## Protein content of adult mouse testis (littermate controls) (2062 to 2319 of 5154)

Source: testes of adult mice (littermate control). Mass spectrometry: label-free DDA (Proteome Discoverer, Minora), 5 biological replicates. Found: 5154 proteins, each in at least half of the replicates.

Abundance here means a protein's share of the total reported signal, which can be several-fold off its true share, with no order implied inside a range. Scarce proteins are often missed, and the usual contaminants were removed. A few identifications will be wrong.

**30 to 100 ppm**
37584029-37647118(-)
Abcb6
Acacb
Acp6
Actr10
Acy1
Add3
Adh1
Afdn
Akr1e2
Amhr2
Anapc1
Angel1
Ankfy1
Ankrd13a
Anp32e
Anxa3
Aoc2
Aqr
Arfgef2
Arhgef7
Arih2
Arl2bp
Asz1
Atg7
Atl1
Atl2
Atp1b1
Atp5me
Bag1
Bgn
Birc6
Boll
Camk2g
Capn11
Capza3
Catsperb
Cav1
Cbr3
Ccdc47
Ccdc54
Ccdc65
Cd2ap
Cd81
Cfap298
Chd1l
Chid1
Chn1
Cimap1a
Clns1a
Clptm1l
Cops8
Coq8a
Cox6b1
Cst12
Cstf1
Ctnnb1
Ctsh
Ctsl
Cwf19l2
Cyp51a1
Dbt
Defb19
Dek
Denr
Dhrs7b
Dnaaf2
Dnah2
Dnajc15
Dnajc9
Dpcd
Dpep1
Drg2
Dusp3
Dync1li1
Dynlrb2
Eci2
Efhd1
Eif2s3y
Emc1
Eps15l1
Ercc3
Erh
Exoc4
Exoc5
Exoc7
Faf1
Fam78a
Fkbp6
Fndc8
Frzb
G6pd2
Galnt3
Gcsh
Glb1l3
Glmn
Glt8d1
Gnai3
Gpd1l
Gsto1
Gstt2
Gtf2b
Gtf2h2
Gtsf1l
H2al1a
Hdhd2
Hemgn
Hmbs
Hmgb4
Hmgcs1
Hmgn2
Hmgn5
Hsd3b2
Hsd3b3
Hspa12a
Idi1
Ik
Ilk
Itih4
Katnal1
Kgd4
Khdrbs3
Lars2
Lemd2
Lire1
Lmnb2
Lrrc57
Lsg1
Lss
Luc7l3
M6pr
Mageb4
Map1s
Map2k2
Mccc2
Mecr
Metap1
Mfn1
Mmut
Mob4
Mov10
Mrto4
Mtmr6
Naa25
Naa35
Ndufaf7
Ndufb10
Ndufb9
Ndufs6
Nedd8
Nif3l1
NM_019745_1-Pdcd10_cds
NM_023402_1-Myl12b_cds
Nnt
Npm3
Nras
Nt5c1b
Nt5c3a
Nt5c3b
Ntmt1
Nudt4
Nup107
Nxn
Ociad1
Osbpl11
Osbpl9
Pacsin2
Pcid2
Pcyox1
Pdxk
Pdzd8
Pgam5
Phospho2
Plbd1
Plcd1
Polb
Pon3
Ppcs
Ppp4c
Ppp6r1
Ppp6r2
Preb
Prelp
Prpf4
Prpf40a
Prpsap1
Prrc2c
Prune1
Psme1
Pwwp3a
Pxn
Rab31
Rabggta
Ranbp10
Rb1cc1
Rbm46
Rbmx
Rbp1
Rbx1
Reep5
Rpgr
Rps15
Rsl1d1
RTRAF
Rufy3
Samhd1
Scpep1
Sdf4
Sdhc
Septin10
Serpinb1a
Serpinh1
Sgta
Skic8
Smap
Smarca4
Smc5
Smc6
Smg8
Smpd4
Snrpf
Snx6
Sort1
Spata19
Spats2
Ssbp1
Stk24
Sts
Sun2
Syce1
Syvn1
Tacc1
Tbcd
Tes
Tigar
Tmed3
Tmem41b
Tmf1
Tpmt
Trip13
Tsfm
Uba5
Ube2v1
Umps
Uqcrq
Usp19
Usp39
Vrk1
Vsig1
Vwa5a
Wdr11
Wdr18
Yrdc
Zc3hc1
Zdhhc13
Znf207
Zpbp2
Zranb2